## klo-1 – KLOtho (Mammalian aging-associated protein) homolog, Caenorhabditis elegans [Q18758]

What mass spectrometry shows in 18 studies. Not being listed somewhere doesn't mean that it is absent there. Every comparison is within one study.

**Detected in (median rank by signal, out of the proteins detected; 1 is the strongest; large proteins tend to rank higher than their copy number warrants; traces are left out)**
* dauer larva  no. 700 of 3100 (1 study)
* larva  no. 1700 of 3300 (1 study)
* whole animal  no. 2100 of 4300 (5 studies, 310 to 2900)
* whole organism  no. 2200 of 4500 (5 studies, 1700 to 3100)
* young adult  no. 2500 of 5200 (2 studies, 2200 to 2900)
* whole body  no. 2500 of 4900 (4 studies, 940 to 2900)

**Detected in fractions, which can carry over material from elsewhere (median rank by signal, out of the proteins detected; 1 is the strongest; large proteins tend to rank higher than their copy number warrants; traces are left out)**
* whole-animal lysate, soluble fraction  no. 770 of 4000 (1 study)

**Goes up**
* adult day 12 vs adult day 2, both control RNAi [whole adult Caenorhabditis elegans worms fed E. coli HT115]: 2.3x (n=5)

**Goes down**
* L3 larvae (exiting dauer) vs dauer larvae [whole daf-2(e1370) mutant Caenorhabditis elegans larvae]: 8.8x (n=3)
* ncl-1 RNAi vs control RNAi at adult day 2 [whole adult Caenorhabditis elegans worms fed E. coli HT115]: 1.5x (n=5)
* ncl-1 RNAi vs control RNAi at adult day 6 [whole adult Caenorhabditis elegans worms fed E. coli HT115]: 1.8x (n=5)
* ncl-1 RNAi vs control RNAi at adult day 12 [whole adult Caenorhabditis elegans worms fed E. coli HT115]: 2.4x (n=5)
* 200 µg/mL silica nanoparticles vs water mock control [whole 4-day-old adult Caenorhabditis elegans EG1285 unc-47p::GFP GABAergic reporter worms]: 2x (n=6)

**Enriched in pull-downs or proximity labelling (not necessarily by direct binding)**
* UFD-3 TurboID pull-down vs no TurboID control [streptavidin pull-downs from Caenorhabditis elegans worms]: quantified only in UFD-3 TurboID (n=3)